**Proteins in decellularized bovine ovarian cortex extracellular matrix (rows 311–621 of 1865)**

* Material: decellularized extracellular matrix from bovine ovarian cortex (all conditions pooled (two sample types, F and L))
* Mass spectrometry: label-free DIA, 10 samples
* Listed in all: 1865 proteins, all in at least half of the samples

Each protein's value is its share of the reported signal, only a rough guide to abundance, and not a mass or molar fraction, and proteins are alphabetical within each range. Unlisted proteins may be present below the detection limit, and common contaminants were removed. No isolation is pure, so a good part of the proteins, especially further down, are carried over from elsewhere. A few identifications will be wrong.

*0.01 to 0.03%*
* A0A3Q1LPG0 – Ig-like domain-containing protein
* A0A6B9SBS4 – Ig lamda chain variable region
* A1BG – Alpha-1B-glycoprotein	usual location: secreted
* A2M – Alpha-2-macroglobulin	usual location: secreted
* ABI1 – Abl interactor 1
* ACADSB – Short/branched chain specific acyl-CoA dehydrogenase, mitochondrial	usual location: mitochondrion
* ACTR1A – Actin related protein 1A
* ADD1 – Adducin 1
* ADD3 – Adducin 3
* AHSG – Alpha-2-HS-glycoprotein	usual location: secreted
* AKAP12 – A-kinase anchoring protein 12
* AKR7A2 – Aldo-keto reductase family 7 member A2
* ANXA4 – Annexin A4	usual location: zymogen granule membrane
* ANXA6 – Annexin A6	usual location: cytoplasm and melanosome
* ANXA7 – Annexin A7
* APOA4 – Apolipoprotein A-IV	usual location: secreted
* APPL1 – Adaptor protein, phosphotyrosine interacting with PH domain and leucine zipper 1
* ARL3 – ADP-ribosylation factor-like protein 3	usual location: Golgi and cytoplasm
* ATIC – Bifunctional purine biosynthesis protein ATIC	usual location: cytoplasm and cytosol
* ATP1A1 – Sodium/potassium-transporting ATPase subunit alpha-1	usual location: cell membrane and basolateral cell membrane
* ATP5F1D – ATP synthase F(1) complex subunit delta, mitochondrial	usual location: mitochondrion
* C9 – Complement component C9	usual location: secreted and target cell membrane
* CALD1 – Non-muscle caldesmon
* CALR – Calreticulin	usual location: endoplasmic reticulum and cytoplasm
* CAPN1 – Calpain-1 catalytic subunit	usual location: cytoplasm and cell membrane
* CAPNS1 – Calpain small subunit 1	usual location: cytoplasm and cell membrane
* CAPRIN1 – Caprin-1	usual location: cytoplasm and cytoplasmic ribonucleoprotein granule
* CAT – Catalase	usual location: peroxisome
* CCT3 – T-complex protein 1 subunit gamma	usual location: cytoplasm
* CFB – Complement factor B	usual location: secreted and cell surface
* CGN1 – Conglutinin
* CLEC11A – C-type lectin domain containing 11A
* CLPS – Colipase	usual location: secreted
* CNN2 – Calponin-2
* COPS8 – COP9 signalosome complex subunit 8
* COX5B – Cytochrome c oxidase subunit 5B, mitochondrial	usual location: mitochondrion
* CP – Ceruloplasmin
* CRIP2 – Cysteine-rich protein 2
* CRP – Pentaxin
* CRYAB – Alpha-crystallin B chain	usual location: cytoplasm and nucleus
* CTTN – Cortactin
* DBN1 – Drebrin 1
* DDOST – Dolichyl-diphosphooligosaccharide--protein glycosyltransferase 48 kDa subunit	usual location: endoplasmic reticulum
* DDX1 – ATP-dependent RNA helicase DDX1	usual location: nucleus and cytoplasm
* DDX17 – RNA helicase
* DHRS11 – Dehydrogenase/reductase SDR family member 11	usual location: secreted
* DSTN – Destrin
* DYNLL2 – Dynein light chain 2, cytoplasmic	usual location: cytoplasm and cytoskeleton
* E1BHG5 – Collagen alpha-1(XXI) chain
* ECM2 – Extracellular matrix protein 2	usual location: secreted and extracellular space
* EIF3I – Eukaryotic translation initiation factor 3 subunit I	usual location: cytoplasm
* EMID1 – EMI domain containing 1
* EMILIN3 – Elastin microfibril interfacer 3
* ERP44 – Endoplasmic reticulum resident protein 44	usual location: endoplasmic reticulum
* FLNC – Filamin C
* FTL – Ferritin light chain	usual location: cytoplasmic vesicle and autophagosome
* GALK1 – Galactokinase
* GANAB – Glucosidase II alpha subunit
* GNAI2 – G protein subunit alpha i2
* GNB4 – G protein subunit beta 4
* GP2 – Glycoprotein 2
* GSR – Glutathione reductase
* GSTA1 – Glutathione S-transferase A1	usual location: cytoplasm
* H2BU1 – Histone H2B
* HMGB1 – High mobility group protein B1	usual location: nucleus and chromosome
* HNRNPA0 – Heterogeneous nuclear ribonucleoprotein A0
* HNRNPA1 – Heterogeneous nuclear ribonucleoprotein A1	usual location: nucleus and cytoplasm
* HNRNPA3 – Heteroous nuclear ribonucleoprotein A3
* HNRNPD – Heteroous nuclear ribonucleoprotein D
* HNRNPF – Heterogeneous nuclear ribonucleoprotein F	usual location: nucleus and nucleoplasm
* HNRNPH3 – Heteroous nuclear ribonucleoprotein H3
* HNRNPL – Heteroous nuclear ribonucleoprotein L
* HNRNPR – HNRNPR protein
* HNRNPUL2 – Heteroous nuclear ribonucleoprotein U like 2
* HP – Haptoglobin	usual location: secreted and extracellular space
* HP1BP3 – Heterochromatin protein 1-binding protein 3	usual location: nucleus and chromosome
* HPX – Hemopexin	usual location: secreted
* HSP90AB1 – Heat shock protein HSP 90-beta	usual location: cytoplasm and melanosome
* HSPA9 – Stress-70 protein, mitochondrial	usual location: mitochondrion and nucleus
* HSPE1 – 10 kDa heat shock protein, mitochondrial	usual location: mitochondrion
* IDH1 – Isocitrate dehydrogenase [NADP] cytoplasmic	usual location: cytoplasm and cytosol
* IDH2 – Isocitrate dehydrogenase [NADP], mitochondrial	usual location: mitochondrion
* IQGAP1 – IQ motif containing GTPase activating protein 1
* ITGB1 – Integrin beta-1	usual location: cell membrane and cell projection
* IVD – Isovaleryl-CoA dehydrogenase, mitochondrial	usual location: mitochondrion
* KANK2 – KN motif and ankyrin repeat domain-containing protein 2	usual location: cytoplasm and mitochondrion
* KHDRBS1 – KH RNA binding domain containing, signal transduction associated 1
* KLK1 – Glandular kallikrein
* KRT19 – Keratin, type I cytoskeletal 19
* LDHB – L-lactate dehydrogenase B chain	usual location: cytoplasm and mitochondrion
* LIMS2 – LIM and senescent cell antigen-like-containing domain protein 2	usual location: cell junction and focal adhesion
* LOC100138545 – PML nuclear body scaffold
* LOC100141266 – Tubulin alpha chain
* LOC100848132 – Peptidase S1 domain-containing protein
* LRP1 – LDL receptor related protein 1
* LSM5 – U6 snRNA-associated Sm-like protein LSm5	usual location: nucleus
* MAP4 – Microtubule-associated protein 4	usual location: cytoplasm and cytoskeleton
* MATR3 – Matrin 3
* MDH2 – Malate dehydrogenase, mitochondrial	usual location: mitochondrion
* MSN – Moesin	usual location: cell membrane and cytoplasm
* NCL – Nucleolin
* NFKB1 – Nuclear factor NF-kappa-B p105 subunit
* NME2 – Nucleoside diphosphate kinase B	usual location: cytoplasm and cell projection
* NUMA1 – Nuclear mitotic apparatus protein 1
* ORM1 – Alpha-1-acid glycoprotein	usual location: secreted
* OTUB1 – Ubiquitin thioesterase
* P4HB – Protein disulfide-isomerase	usual location: endoplasmic reticulum and melanosome
* PAFAH1B1 – Platelet-activating factor acetylhydrolase IB subunit beta	usual location: cytoplasm and cytoskeleton
* PAFAH1B3 – Platelet-activating factor acetylhydrolase IB subunit alpha1	usual location: cytoplasm
* PALLD – Palladin, cytoskeletal associated protein
* PCBP2 – Poly(rC) binding protein 2
* PCMT1 – Protein-L-isoaspartate(D-aspartate) O-methyltransferase	usual location: cytoplasm and cytosol
* PDCD6 – PDCD6 protein
* PDLIM4 – PDZ and LIM domain protein 4	usual location: cytoplasm and cytoskeleton
* PFDN6 – Prefoldin subunit 6
* PFN2 – Profilin-2	usual location: cytoplasm and cytoskeleton
* PGAM1 – Phosphoglycerate mutase 1
* PGRMC1 – Membrane-associated progesterone receptor component 1	usual location: microsome membrane and smooth endoplasmic reticulum membrane
* PLEC – Plectin
* POSTN – Periostin
* PPIH – Peptidyl-prolyl cis-trans isomerase H	usual location: nucleus and cytoplasm
* PPIL1 – Peptidyl-prolyl cis-trans isomerase-like 1	usual location: nucleus
* PPP1CB – Serine/threonine-protein phosphatase PP1-beta catalytic subunit	usual location: cytoplasm and nucleus
* PPP1R12A – Protein phosphatase 1 regulatory subunit
* PRKCSH – Glucosidase 2 subunit beta	usual location: endoplasmic reticulum
* PRPS1 – Ribose-phosphate pyrophosphokinase 1
* PSMC3 – Proteasome 26S subunit, ATPase 3
* PURA – Purine rich element binding protein A
* RAB1B – Ras-related protein Rab-1B	usual location: cytoplasm and membrane
* RABL3 – Rab-like protein 3
* RAE1 – mRNA export factor	usual location: cytoplasm and nucleus
* RAN – GTP-binding nuclear protein Ran	usual location: nucleus and cytoplasm
* RAP1A – Ras-related protein Rap-1A	usual location: cell membrane and cytoplasm
* RBBP7 – Histone-binding protein RBBP7	usual location: nucleus
* RBM14 – RNA-binding protein 14	usual location: nucleus and nucleolus
* RBM4 – RNA-binding protein 4	usual location: nucleus and nucleolus
* RELCH – RAB11 binding and LisH domain, coiled-coil and HEAT repeat containing
* RNH1 – Ribonuclease inhibitor
* RNPS1 – RNA-binding protein with serine-rich domain 1	usual location: nucleus and cytoplasm
* RPL23A – Large ribosomal subunit protein uL23	usual location: cytoplasm and nucleus
* RPL27A – Large ribosomal subunit protein uL15	usual location: cytoplasm
* RPL3 – Large ribosomal subunit protein uL3	usual location: nucleus and nucleolus
* RPL31 – Large ribosomal subunit protein eL31	usual location: cytoplasm
* RPL35A – Large ribosomal subunit protein eL33	usual location: cytoplasm
* RPS12 – Small ribosomal subunit protein eS12	usual location: nucleus and nucleolus
* RPS27A – Ubiquitin-ribosomal protein eS31 fusion protein	usual location: cytoplasm and nucleus
* RPS6 – Small ribosomal subunit protein eS6	usual location: cytoplasm and nucleus
* RRBP1 – Ribosome binding protein 1
* SDHA – Succinate dehydrogenase [ubiquinone] flavoprotein subunit, mitochondrial	usual location: mitochondrion
* SEC31A – SEC31 homolog A, COPII coat complex component
* SEPT4 – Septin
* SEPTIN5 – Septin-5	usual location: cytoplasm and cytoskeleton
* SEPTIN9 – Septin 9
* SERPINF1 – Pigment epithelium-derived factor	usual location: secreted and melanosome
* SET – SET nuclear oncogene
* SH3BGRL3 – SH3 domain-binding glutamic acid-rich-like protein 3	usual location: cytoplasm and cytosol
* SND1 – Staphylococcal nuclease domain-containing protein 1	usual location: cytoplasm and nucleus
* SNRNP70 – U1 small nuclear ribonucleoprotein 70 kDa	usual location: nucleus and nucleoplasm
* SPTAN1 – Spectrin alpha, non-erythrocytic 1
* SRSF7 – Serine/arginine-rich splicing factor 7	usual location: nucleus and cytoplasm
* STOM – STOM protein
* SYNPO2 – SYNPO2 protein
* TARDBP – TAR DNA-binding protein 43
* TCP1 – T-complex protein 1 subunit alpha	usual location: cytoplasm and cytosol
* TF – Serotransferrin	usual location: secreted
* TFF2 – TFF2 protein
* TGFB3 – Transforming growth factor beta
* THBS1 – Thrombospondin-1	usual location: secreted and cell surface
* THSD4 – Thrombospondin type 1 domain containing 4
* TNC – Tenascin C
* TNS1 – Tensin-1	usual location: cell surface and cell junction
* TNXB – Tenascin XB
* TPM2 – Tropomyosin beta chain	usual location: cytoplasm and cytoskeleton
* TPM3 – Tropomyosin alpha-3 chain	usual location: cytoplasm and cytoskeleton
* TRIM28 – Tripartite motif containing 28
* TRIOBP – TRIO and F-actin binding protein
* TRMT112 – Multifunctional methyltransferase subunit TRM112-like protein	usual location: nucleus and nucleoplasm
* TXNDC5 – Thioredoxin domain containing 5
* TXNL1 – Thioredoxin like 1
* U2AF1 – Splicing factor U2AF 35 kDa subunit	usual location: nucleus
* UBE2I – SUMO-conjugating enzyme UBC9
* VBP1 – Prefoldin subunit 3	usual location: cytoplasm and nucleus
* VCP – Transitional endoplasmic reticulum ATPase	usual location: cytoplasm and cytosol
* VDAC1 – Non-selective voltage-gated ion channel VDAC1	usual location: mitochondrion and cell membrane
* VPS35 – Vacuolar protein sorting-associated protein 35	usual location: cytoplasm and membrane
* WDR1 – WD repeat-containing protein 1	usual location: cytoplasm and cytoskeleton
* WDR77 – Methylosome protein WDR77	usual location: nucleus and cytoplasm
* YWHAB – 14-3-3 protein beta/alpha	usual location: cytoplasm and melanosome
* ZYX – Zyxin

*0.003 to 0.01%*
* A0A3Q1LI44 – Ig-like domain-containing protein
* ACSF2 – Medium-chain acyl-CoA ligase ACSF2, mitochondrial	usual location: mitochondrion
* ACTR2 – Actin-related protein 2	usual location: cytoplasm and cytoskeleton
* ALDH6A1 – Methylmalonate-semialdehyde/malonate-semialdehyde dehydrogenase [acylating], mitochondrial	usual location: mitochondrion
* APPL2 – Adaptor protein, phosphotyrosine interacting with PH domain and leucine zipper 2
* ARCN1 – Coatomer subunit delta	usual location: cytoplasm and Golgi
* ARPC1A – Actin-related protein 2/3 complex subunit 1A	usual location: cytoplasm and cytoskeleton
* ARPC2 – Actin-related protein 2/3 complex subunit 2	usual location: cytoplasm and cytoskeleton
* ARPC5 – Actin-related protein 2/3 complex subunit 5	usual location: cytoplasm and cytoskeleton
* ATP5PD – ATP synthase peripheral stalk subunit d, mitochondrial	usual location: mitochondrion
* BGN – Biglycan	usual location: secreted and extracellular space
* C6 – Complement component C6	usual location: secreted and target cell membrane
* C7 – Complement component C7	usual location: secreted and target cell membrane
* CAD – CAD protein
* CAP1 – Adenylyl cyclase-associated protein 1	usual location: cell membrane
* CAPN2 – Calpain-2 catalytic subunit	usual location: cytoplasm and cell membrane
* CAPZB – F-actin-capping protein subunit beta	usual location: cytoplasm and cytoskeleton
* CATHL1 – Cathelicidin-1	usual location: secreted
* CCAR2 – Cell cycle and apoptosis regulator 2
* CCT2 – T-complex protein 1 subunit beta	usual location: cytoplasm
* CD5L – CD5 molecule like
* CFI – Complement factor I
* CKAP4 – Cytoskeleton associated protein 4
* COX4I1 – Cytochrome c oxidase subunit 4 isoform 1, mitochondrial	usual location: mitochondrion
* CPNE1 – Copine-1	usual location: nucleus and cytoplasm
* CRYZ – Zeta-crystallin	usual location: cytoplasm
* CSNK2B – Casein kinase II subunit beta	usual location: nucleus
* CSRP2 – Cysteine and glycine-rich protein 2	usual location: nucleus
* CTBP2 – C-terminal-binding protein 2	usual location: nucleus and synapse
* DCAF7 – DDB1 and CUL4 associated factor 7
* DCTN3 – Dynactin subunit 3	usual location: cytoplasm and cytoskeleton
* DDX3X – RNA helicase
* DNM1 – Dynamin-1	usual location: cell membrane and membrane
* EMD – EMD protein
* EMILIN2 – Elastin microfibril interfacer 2
* EML4 – EMAP like 4
* FBN2 – Fibrillin 2
* FKBP4 – Peptidyl-prolyl cis-trans isomerase FKBP4	usual location: cytoplasm and cytosol
* FKBP9 – Peptidyl-prolyl cis-trans isomerase FKBP9	usual location: endoplasmic reticulum
* FTH1 – Ferritin heavy chain	usual location: cytoplasm and lysosome
* G3BP1 – Ras GTPase-activating protein-binding protein 1	usual location: cytoplasm and cytosol
* GDI1 – Rab GDP dissociation inhibitor alpha	usual location: cytoplasm and Golgi
* GNAO1 – Guanine nucleotide-binding protein G(o) subunit alpha	usual location: cell membrane and membrane
* GPX4 – Phospholipid hydroperoxide glutathione peroxidase	usual location: mitochondrion and cytoplasm
* GSTP1 – Glutathione S-transferase P	usual location: cytoplasm and mitochondrion
* HDGF – Hepatoma-derived growth factor	usual location: nucleus and cytoplasm
* HNRNPDL – HNRPDL protein
* HOOK3 – Protein Hook homolog 3
* HRG – Histidine-rich glycoprotein
* HSD17B10 – 3-hydroxyacyl-CoA dehydrogenase type-2	usual location: mitochondrion
* HSPA12B – Heat shock protein family A (Hsp70) member 12B
* HSPD1 – 60 kDa heat shock protein, mitochondrial	usual location: mitochondrion
* IMMT – MICOS complex subunit MIC60
* IMPDH2 – Inosine-5'-monophosphate dehydrogenase 2	usual location: cytoplasm and nucleus
* LGALS3 – Galectin
* LIMS1 – LIM and senescent cell antigen-like-containing domain protein
* LOC790886 – Complement factor H
* LTBP2 – Latent-transforming growth factor beta-binding protein 2	usual location: secreted and extracellular space
* MAPRE1 – Microtubule-associated protein RP/EB family member 1	usual location: cytoplasm and cytoskeleton
* MAPRE3 – Microtubule associated protein RP/EB family member 3
* MMP2 – 72 kDa type IV collagenase	usual location: secreted and extracellular space
* MTHFD1 – C-1-tetrahydrofolate synthase, cytoplasmic
* MVP – Major vault protein	usual location: cytoplasm and nucleus
* MYO1C – Unconventional myosin-Ic	usual location: cytoplasm and nucleus
* NAP1L1 – Nucleosome assembly protein 1-like 1	usual location: nucleus and melanosome
* NDUFS1 – NADH-ubiquinone oxidoreductase 75 kDa subunit, mitochondrial	usual location: mitochondrion
* NUDT21 – Cleavage and polyadenylation specificity factor subunit 5	usual location: nucleus and cytoplasm
* OXCT1 – Succinyl-CoA:3-ketoacid-coenzyme A transferase
* PA2G4 – Proliferation-associated 2G4
* PDIA4 – Protein disulfide-isomerase A4	usual location: endoplasmic reticulum and melanosome
* PDLIM5 – PDZ and LIM domain 5
* PHB1 – Prohibitin 1	usual location: mitochondrion and nucleus
* PI15 – Peptidase inhibitor 15
* POLR1D – DNA-directed RNA polymerases I and III subunit RPAC2	usual location: nucleus
* POLR2E – DNA-directed RNA polymerases I, II, and III subunit RPABC1	usual location: nucleus and nucleolus
* POLR2I – DNA-directed RNA polymerase II subunit RPB9	usual location: nucleus and nucleolus
* PPP2R2A – Serine/threonine-protein phosphatase 2A 55 kDa regulatory subunit B
* PRDX6 – Peroxiredoxin-6	usual location: cytoplasm and lysosome
* PRKAR2A – cAMP-dependent protein kinase type II-alpha regulatory subunit	usual location: cytoplasm and cell membrane
* PRPH – Peripherin	usual location: cytoplasm and cytoskeleton
* PSMA4 – Proteasome subunit alpha type-4	usual location: cytoplasm and nucleus
* PSMA5 – Proteasome subunit alpha type-5	usual location: cytoplasm and nucleus
* PSMA6 – Proteasome subunit alpha type-6	usual location: cytoplasm and nucleus
* PSMC4 – 26S proteasome regulatory subunit 6B	usual location: cytoplasm and nucleus
* PSMC5 – 26S proteasome regulatory subunit 8	usual location: cytoplasm and nucleus
* PSMC6 – 26S proteasome regulatory subunit 10B	usual location: cytoplasm and nucleus
* Q2KIU3 – Protein HP-25 homolog 2	usual location: secreted
* RAB33B – RAB33B protein
* RAB5C – Ras-related protein Rab-5C	usual location: cell membrane and early endosome membrane
* RBKS – Ribokinase
* RBM39 – RNA binding motif protein 39
* RPL11 – Large ribosomal subunit protein uL5	usual location: nucleus and nucleolus
* RPL15 – Large ribosomal subunit protein eL15	usual location: cytoplasm
* RPL22 – Ribosomal protein L22
* RPL23 – Large ribosomal subunit protein uL14	usual location: cytoplasm
* RPL36A – Large ribosomal subunit protein eL42	usual location: cytoplasm
* RPL7 – Large ribosomal subunit protein uL30	usual location: cytoplasm
* RPN1 – Dolichyl-diphosphooligosaccharide--protein glycosyltransferase subunit 1
* RPS3 – Small ribosomal subunit protein uS3	usual location: cytoplasm and nucleus
* RPS7 – Small ribosomal subunit protein eS7	usual location: cytoplasm and cytoskeleton
* RUVBL1 – RuvB-like helicase
* SEPTIN6 – Septin-6	usual location: cytoplasm and cytoskeleton
* SGTA – Small glutamine-rich tetratricopeptide repeat-containing protein alpha	usual location: cytoplasm and nucleus
* SKP1 – S-phase kinase-associated protein 1
* SLK – Non-specific serine/threonine protein kinase
* SNRPB – Small nuclear ribonucleoprotein-associated protein B'	usual location: cytoplasm and cytosol
* SON – SON DNA and RNA binding protein
* SORBS1 – Sorbin and SH3 domain containing 1
* SORBS3 – Sorbin and SH3 domain containing 3
* SRPK2 – SRSF protein kinase 2
* SRPX2 – Sushi repeat-containing protein SRPX2	usual location: secreted and cytoplasm
* SRSF1 – Serine/arginine-rich splicing factor 1	usual location: cytoplasm and nucleus
* SRSF10 – FUS interacting protein (Serine/arginine-rich) 1
* ST13 – Heat shock 70kD protein binding protein
* THBS2 – Thrombospondin-2
* TIMM13 – Mitochondrial import inner membrane translocase subunit
* TMPO – Thymopoietin
* TTR – Transthyretin	usual location: secreted
* UGDH – UDP-glucose 6-dehydrogenase
* UQCRH – Cytochrome b-c1 complex subunit 6, mitochondrial	usual location: mitochondrion
* UTRN – Utrophin
* VASP – Vasodilator-stimulated phosphoprotein	usual location: cytoplasm and cytoskeleton